Title: BHMT – Betaine--homocysteine S-methyltransferase 1, Sus scrofa

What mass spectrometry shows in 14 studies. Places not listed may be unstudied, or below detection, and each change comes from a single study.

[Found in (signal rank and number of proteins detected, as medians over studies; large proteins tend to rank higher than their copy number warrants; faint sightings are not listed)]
- kidney [rank 8 of 3300 (1 study)]
- liver [rank 12 of 3700 (2 studies, 5 to 20)]
- sperm [rank 250 of 1500 (2 studies, 130 to 370)]
- sperm [rank 410 of 1700 (1 study)]
- glomerulus [rank 410 of 1400 (1 study)]
- granulosa cells [rank 640 of 3100 (1 study)]
- endometrium [rank 2800 of 5100 (1 study)]
- pituitary gland [rank 3100 of 6400 (1 study)]

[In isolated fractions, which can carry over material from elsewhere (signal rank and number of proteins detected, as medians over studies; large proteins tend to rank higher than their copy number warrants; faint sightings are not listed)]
- kidney, cytosol [rank 11 of 1600 (1 study)]
- liver, microsomes [rank 14 of 1600 (1 study)]
- liver, microsomes [rank 24 of 1000 (2 studies, 21 to 28)]

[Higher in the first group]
- blood plasma of female Yorkshire pigs depleted of abundant proteins, 36 h into the experiment; abdominal sepsis with early APRV vs sham laparotomy: 35× (n=4)

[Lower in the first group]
- liver microsomes of Göttingen minipigs; postnatal day 7 vs adult: 1.8× (n=4)
- liver microsomes of Göttingen minipigs; postnatal day 3 vs adult: 2.7× (n=4)
- liver microsomes of Göttingen minipigs; postnatal day 1 vs adult: 3.3× (n=4)
- liver microsomes of Göttingen minipigs; gestational day 108 vs adult: 3.8× (n=4)
- liver of 3-day-old wild-type piglets; born to hyperglycemic mothers vs born to normoglycemic mothers: 1.6× (n=9)